== Actin nucleation-promoting factor WASL (WASL), Bos taurus [Q95107] ==

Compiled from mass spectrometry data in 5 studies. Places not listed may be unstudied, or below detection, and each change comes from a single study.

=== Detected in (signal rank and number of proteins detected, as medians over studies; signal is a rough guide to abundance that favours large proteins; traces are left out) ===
- testis | #1400 of 4400 (1 study)
- granulosa cells | #2000 of 4100 (1 study)
- arcuate nucleus | #2300 of 4300 (1 study)
- kidney | #2600 of 5200 (1 study)
- myoblasts | #2500 of 4800 (1 study)